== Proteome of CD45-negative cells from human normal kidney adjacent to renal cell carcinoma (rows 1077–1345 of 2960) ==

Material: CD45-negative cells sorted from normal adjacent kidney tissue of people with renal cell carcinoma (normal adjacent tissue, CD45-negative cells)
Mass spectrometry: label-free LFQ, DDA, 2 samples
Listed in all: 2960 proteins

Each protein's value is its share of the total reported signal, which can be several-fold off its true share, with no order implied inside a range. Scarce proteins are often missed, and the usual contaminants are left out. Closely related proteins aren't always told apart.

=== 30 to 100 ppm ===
ACAD10 Acyl-CoA dehydrogenase family member 10
ACP3 Prostatic acid phosphatase
ACSF3 Malonate--CoA ligase ACSF3, mitochondrial
ACTL6A Actin-like protein 6A
ADAR Double-stranded RNA-specific adenosine deaminase
AFG3L2 Mitochondrial inner membrane m-AAA protease component AFG3L2
AHCYL1 S-adenosylhomocysteine hydrolase-like protein 1
APRT Adenine phosphoribosyltransferase
AQP1 Aquaporin-1
ARL6IP5 PRA1 family protein 3
ARPC5L Actin-related protein 2/3 complex subunit 5-like protein
ASPN Asporin
ATL3 Atlastin-3
ATP5MF ATP synthase F(0) complex subunit f, mitochondrial
ATP6V0A4 V-type proton ATPase 116 kDa subunit a 4
ATP6V0D2 V-type proton ATPase subunit d 2
BDH1 D-beta-hydroxybutyrate dehydrogenase, mitochondrial
BUB3 Mitotic checkpoint protein BUB3
CBX3 Chromobox protein homolog 3
CD151 CD151 antigen
CD2AP CD2-associated protein
CD63 CD63 antigen
CDC37 Hsp90 co-chaperone Cdc37
CDC5L Cell division cycle 5-like protein
CDH13 Cadherin-13
CDH16 Cadherin-16
CHCHD2/CHCHD2P9 Coiled-coil-helix-coiled-coil-helix domain-containing protein 2
CHMP1B Charged multivesicular body protein 1b
CKAP4 Cytoskeleton-associated protein 4
CMC1 COX assembly mitochondrial protein homolog
CNN2 Calponin-2
COASY Bifunctional coenzyme A synthase
COL4A1 Collagen alpha-1(IV) chain
COMMD2 COMM domain-containing protein 2
COPE Coatomer subunit epsilon
CPQ Carboxypeptidase Q
CPSF6 Cleavage and polyadenylation specificity factor subunit 6
CROCC Rootletin
CSNK2A1/CSNK2A3 Casein kinase II subunit alpha
CSNK2B Casein kinase II subunit beta
CYFIP2 Cytoplasmic FMR1-interacting protein 2
DBN1 Drebrin
DDC Aromatic-L-amino-acid decarboxylase
DDOST Dolichyl-diphosphooligosaccharide--protein glycosyltransferase 48 kDa subunit
DHRS1 Dehydrogenase/reductase SDR family member 1
DHRS7 Dehydrogenase/reductase SDR family member 7
DKC1 H/ACA ribonucleoprotein complex subunit DKC1
DLG1 Disks large homolog 1
DOCK8 Dedicator of cytokinesis protein 8
DPY30 Protein dpy-30 homolog
DSP Desmoplakin
DYNC1I2 Cytoplasmic dynein 1 intermediate chain 2
DYNC1LI2 Cytoplasmic dynein 1 light intermediate chain 2
DYSF Dysferlin
ECHDC1 Ethylmalonyl-CoA decarboxylase
EFHD1 EF-hand domain-containing protein D1
EHD3 EH domain-containing protein 3
EIF2S1 Eukaryotic translation initiation factor 2 subunit 1
EIF3B Eukaryotic translation initiation factor 3 subunit B
EIF4G1 Eukaryotic translation initiation factor 4 gamma 1
EIF4H Eukaryotic translation initiation factor 4H
ELOB Elongin-B
ENPP3 Ectonucleotide pyrophosphatase/phosphodiesterase family member 3
ENTPD5 Nucleoside diphosphate phosphatase ENTPD5
EWSR1 RNA-binding protein EWS
F11R Junctional adhesion molecule A
F2 Prothrombin
FAHD2A/FAHD2B Oxaloacetate tautomerase FAHD2A, mitochondrial
FAM98B Protein FAM98B
FKBP3 Peptidyl-prolyl cis-trans isomerase FKBP3
FKBP4 Peptidyl-prolyl cis-trans isomerase FKBP4
FLII Protein flightless-1 homolog
FUS RNA-binding protein FUS
G3BP1 Ras GTPase-activating protein-binding protein 1
GALK1 Galactokinase
GAR1 H/ACA ribonucleoprotein complex subunit 1
GBE1 1,4-alpha-glucan-branching enzyme
GFM1 Elongation factor G, mitochondrial
GIMAP1 GTPase IMAP family member 1
GLG1 Golgi apparatus protein 1
GLOD4 Glyoxalase domain-containing protein 4
GLRX Glutaredoxin-1
GLRX5 Glutaredoxin-related protein 5, mitochondrial
GLYR1 Cytokine-like nuclear factor N-PAC
GM2A Ganglioside GM2 activator
GMFG Glia maturation factor gamma
GNS N-acetylglucosamine-6-sulfatase
GRN Progranulin
GULP1 PTB domain-containing engulfment adapter protein 1
HCFC1 Host cell factor 1
HDHD3 Haloacid dehalogenase-like hydrolase domain-containing protein 3
HEBP1 Heme-binding protein 1
HEXA Beta-hexosaminidase subunit alpha
HGD Homogentisate 1,2-dioxygenase
HPD 4-hydroxyphenylpyruvate dioxygenase
HSBP1 Heat shock factor-binding protein 1
HSD17B11 Estradiol 17-beta-dehydrogenase 11
HSD17B12 Very-long-chain 3-oxoacyl-CoA reductase
IST1 IST1 homolog
ITGA1 Integrin alpha-1
ITGA3 Integrin alpha-3
ITGAV Integrin alpha-V
KIAA1217 Sickle tail protein homolog
LCN2 Neutrophil gelatinase-associated lipocalin
LIMS1 LIM and senescent cell antigen-like-containing domain protein 1
LIMS2 LIM and senescent cell antigen-like-containing domain protein 2
LRPAP1 Alpha-2-macroglobulin receptor-associated protein
LRRFIP1 Leucine-rich repeat flightless-interacting protein 1
LYPLAL1 Lysophospholipase-like protein 1
MACF1 Microtubule-actin cross-linking factor 1, isoforms 1/2/3/4/5
MANF Mesencephalic astrocyte-derived neurotrophic factor
MARCKS Myristoylated alanine-rich C-kinase substrate
MARS1 Methionine--tRNA ligase, cytoplasmic
MAT2A S-adenosylmethionine synthase isoform type-2
MCFD2 Multiple coagulation factor deficiency protein 2
ME3 NADP-dependent malic enzyme, mitochondrial
MESD LRP chaperone MESD
MPST 3-mercaptopyruvate sulfurtransferase
MRPS18B Small ribosomal subunit protein mS40
MSRA Mitochondrial peptide methionine sulfoxide reductase
MTPN Myotrophin
MTX1 Metaxin-1
NAPG Gamma-soluble NSF attachment protein
NARS1 Asparagine--tRNA ligase, cytoplasmic
NAT8 N-acetyltransferase 8
NAXE NAD(P)H-hydrate epimerase
NDUFA3 NADH dehydrogenase [ubiquinone] 1 alpha subcomplex subunit 3
NDUFB8 NADH dehydrogenase [ubiquinone] 1 beta subcomplex subunit 8, mitochondrial
NEBL Nebulette
NFIA Nuclear factor 1 A-type
NHP2 H/ACA ribonucleoprotein complex subunit 2
NIT1 Deaminated glutathione amidase
NIT2 Omega-amidase NIT2
NOMO3/NOMO2/NOMO1 BOS complex subunit NOMO3
NOP56 Nucleolar protein 56
NQO1 NAD(P)H dehydrogenase [quinone] 1
NSFL1C NSFL1 cofactor p47
NUCB2 Nucleobindin-2
NUP93 Nuclear pore complex protein Nup93
OAT Ornithine aminotransferase, mitochondrial
OCIAD1 OCIA domain-containing protein 1
OLA1 Obg-like ATPase 1
PABPN1 Polyadenylate-binding protein 2
PAFAH1B1 Platelet-activating factor acetylhydrolase IB subunit beta
PDK2 [Pyruvate dehydrogenase (acetyl-transferring)] kinase isozyme 2, mitochondrial
PDLIM7 PDZ and LIM domain protein 7
PDPR Pyruvate dehydrogenase phosphatase regulatory subunit, mitochondrial
PECAM1 Platelet endothelial cell adhesion molecule
PFKP ATP-dependent 6-phosphofructokinase, platelet type
PFN2 Profilin-2
PGM5 Phosphoglucomutase-like protein 5
PHF5A PHD finger-like domain-containing protein 5A
PLPBP Pyridoxal phosphate homeostasis protein
PLRG1 Pleiotropic regulator 1
PMPCA Mitochondrial-processing peptidase subunit alpha
PNN Pinin
PODXL Podocalyxin
POFUT1 GDP-fucose protein O-fucosyltransferase 1
PPP1CA Serine/threonine-protein phosphatase PP1-alpha catalytic subunit
PRDX4 Peroxiredoxin-4
PRKACA cAMP-dependent protein kinase catalytic subunit alpha
PRKAR1A cAMP-dependent protein kinase type I-alpha regulatory subunit
PRPF6 Pre-mRNA-processing factor 6
PRPS1 Ribose-phosphate pyrophosphokinase 1
PSIP1 PC4 and SFRS1-interacting protein
PSMB4 Proteasome subunit beta type-4
PSMB8 Proteasome subunit beta type-8
PSMC3 26S proteasome regulatory subunit 6A
PSMC4 26S proteasome regulatory subunit 6B
PSMC5 26S proteasome regulatory subunit 8
PSMC6 26S proteasome regulatory subunit 10B
PSMD12 26S proteasome non-ATPase regulatory subunit 12
PSMD13 26S proteasome non-ATPase regulatory subunit 13
PSMD2 26S proteasome non-ATPase regulatory subunit 2
PSMD5 26S proteasome non-ATPase regulatory subunit 5
PSPC1 Paraspeckle component 1
PTBP3 Polypyrimidine tract-binding protein 3
PUF60 Poly(U)-binding-splicing factor PUF60
PYGL Glycogen phosphorylase, liver form
QARS1 Glutamine--tRNA ligase
RAD50 DNA repair protein RAD50
RBBP7 Histone-binding protein RBBP7
RBM25 RNA-binding protein 25
RBM39 RNA-binding protein 39
RBM8A RNA-binding protein 8A
RBP5 Retinol-binding protein 5
RCN2 Reticulocalbin-2
RDH13 Retinol dehydrogenase 13
RMDN1 Regulator of microtubule dynamics protein 1
RNPEP Aminopeptidase B
RO60 RNA-binding protein RO60
RPL18 Large ribosomal subunit protein eL18
RPL18A Large ribosomal subunit protein eL20
RPL19 Large ribosomal subunit protein eL19
RPL21 Large ribosomal subunit protein eL21
RPL24 Large ribosomal subunit protein eL24
RPL26/RPL26L1 Large ribosomal subunit protein uL24
RPL27A Large ribosomal subunit protein uL15
RPL32 Large ribosomal subunit protein eL32
RPL35A Large ribosomal subunit protein eL33
RPL37A Large ribosomal subunit protein eL43
RPL8 Large ribosomal subunit protein uL2
RPRD1B Regulation of nuclear pre-mRNA domain-containing protein 1B
RPS10 Small ribosomal subunit protein eS10
RPS17 Small ribosomal subunit protein eS17
RPS21 Small ribosomal subunit protein eS21
RPS25 Small ribosomal subunit protein eS25
RPS9 Small ribosomal subunit protein uS4
RTN3 Reticulon-3
S100A12 Protein S100-A12
SAMHD1 Deoxynucleoside triphosphate triphosphohydrolase SAMHD1
SAMM50 Sorting and assembly machinery component 50 homolog
SAP18 Histone deacetylase complex subunit SAP18
SAR1A Small COPII coat GTPase SAR1A
SCARB2 Lysosome membrane protein 2
SCFD1 Sec1 family domain-containing protein 1
SDCBP Syntenin-1
SEPTIN10 Septin-10
SEPTIN6 Septin-6
SERPING1 Plasma protease C1 inhibitor
SF3A2 Splicing factor 3A subunit 2
SF3A3 Splicing factor 3A subunit 3
SH3BGRL3 SH3 domain-binding glutamic acid-rich-like protein 3
SIAE Sialate O-acetylesterase
SKP1 S-phase kinase-associated protein 1
SLC12A1 Solute carrier family 12 member 1
SMARCC2 SWI/SNF complex subunit SMARCC2
SMU1 WD40 repeat-containing protein SMU1
SNRNP40 U5 small nuclear ribonucleoprotein 40 kDa protein
SNTB2 Beta-2-syntrophin
SNX1 Sorting nexin-1
SNX3 Sorting nexin-3
SNX6 Sorting nexin-6
SORD Sorbitol dehydrogenase
SP100 Nuclear autoantigen Sp-100
SPR Sepiapterin reductase
SPRYD4 SPRY domain-containing protein 4
SPTLC2 Serine palmitoyltransferase 2
SSR1 Translocon-associated protein subunit alpha
STAT1 Signal transducer and activator of transcription 1-alpha/beta
STX12 Syntaxin-12
STXBP3 Syntaxin-binding protein 3
SULT1C2 Sulfotransferase 1C2
TACO1 Translational activator of cytochrome c oxidase 1
TIMM10 Mitochondrial import inner membrane translocase subunit Tim10
TJP2 Tight junction protein 2
TMED9 Transmembrane emp24 domain-containing protein 9
TNPO1 Transportin-1
TNS3 Tensin-3
TOP2B DNA topoisomerase 2-beta
TOR1AIP1 Torsin-1A-interacting protein 1
TPT1 Translationally-controlled tumor protein
TRIM25 E3 ubiquitin/ISG15 ligase TRIM25
TSN Translin
TWF2 Twinfilin-2
TXN2 Thioredoxin, mitochondrial
UBR4 E3 ubiquitin-protein ligase UBR4
UFL1 E3 UFM1-protein ligase 1
UQCRQ Cytochrome b-c1 complex subunit 8
USP14 Ubiquitin carboxyl-terminal hydrolase 14
USP5 Ubiquitin carboxyl-terminal hydrolase 5
USP7 Ubiquitin carboxyl-terminal hydrolase 7
VAPA Vesicle-associated membrane protein-associated protein A
VARS1 Valine--tRNA ligase
VWF von Willebrand factor
YAP1 Transcriptional coactivator YAP1
YBX1 Y-box-binding protein 1
ZC3HAV1 Zinc finger CCCH-type antiviral protein 1
ZYX Zyxin